## WAR1 (Weak acid resistance protein 1), Saccharomyces cerevisiae

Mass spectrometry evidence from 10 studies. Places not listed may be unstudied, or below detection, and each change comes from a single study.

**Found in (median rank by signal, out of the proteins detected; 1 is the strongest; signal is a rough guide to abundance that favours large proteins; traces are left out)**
• cultured cells; rank 2200 of 3500 (4 studies, 2100 to 2500)

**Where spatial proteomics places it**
• nucleus; yeast cells

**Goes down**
• Zeocin vs untreated, in wild-type cells, in chromatin fraction of alpha-factor G1-arrested Saccharomyces cerevisiae cells: 2.5x (n=3)
• atg13 deletion vs wild type, both under nitrogen starvation, in Saccharomyces cerevisiae W303-derived yeast cells: 1.6x (n=3)
• atg13 pho81 double deletion vs wild type, both under nitrogen starvation, in Saccharomyces cerevisiae W303-derived yeast cells: 1.5x (n=3)

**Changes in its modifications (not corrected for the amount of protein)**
• S126 phosphorylation (Q03631): rapamycin for 1 h vs untreated, in npr1 deletion cells, in Saccharomyces cerevisiae cells grown in synthetic dextrose complete medium: 1.5x lower (n=3)
• S126 phosphorylation (Q03631): 8 days of starvation vs exponential growth, both untreated, in Saccharomyces cerevisiae cells grown in SD medium: quantified only in day 8 untreated (n=3)
• S126 phosphorylation (Q03631): heat shock vs exponential growth, both untreated, in Saccharomyces cerevisiae cells grown in SD medium: quantified only in heat shock untreated (n=3)
• S132 phosphorylation (Q03631): nitrogen starvation vs exponential growth, wild type, in Saccharomyces cerevisiae wild-type cells grown in synthetic dextrose complete medium: 2.8x lower (n=6)
• S207 phosphorylation (Q03631): rapamycin for 1 h vs untreated, in npr1 deletion cells, in Saccharomyces cerevisiae cells grown in synthetic dextrose complete medium: 1.6x higher (n=3)
• S207 phosphorylation (Q03631): nitrogen starvation vs exponential growth, wild type, in Saccharomyces cerevisiae wild-type cells grown in synthetic dextrose complete medium: 1.5x higher (n=6)
• T128 phosphorylation (Q03631): 8 days of starvation vs exponential growth, both untreated, in Saccharomyces cerevisiae cells grown in SD medium: quantified only in day 8 untreated (n=3)
• T128 phosphorylation (Q03631): heat shock vs exponential growth, both untreated, in Saccharomyces cerevisiae cells grown in SD medium: quantified only in heat shock untreated (n=3)